Title: Lumican (I79_010810) in Cricetulus griseus

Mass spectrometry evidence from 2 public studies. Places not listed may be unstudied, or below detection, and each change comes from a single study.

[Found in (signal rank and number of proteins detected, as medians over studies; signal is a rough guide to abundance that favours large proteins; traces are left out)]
CHO-K1GS cells: rank 2400 of 4700 (1 study)

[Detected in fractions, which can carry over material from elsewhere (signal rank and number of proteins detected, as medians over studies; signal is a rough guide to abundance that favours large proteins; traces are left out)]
CHO cells, subcellular fractions pooled: rank 880 of 4600 (1 study)

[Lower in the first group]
non-antibody-producing CHO-K1GS cells grown in shake-flask culture | stationary phase (168 h) vs exponential growth phase (96 h) | quantified only in Exponential (n=4)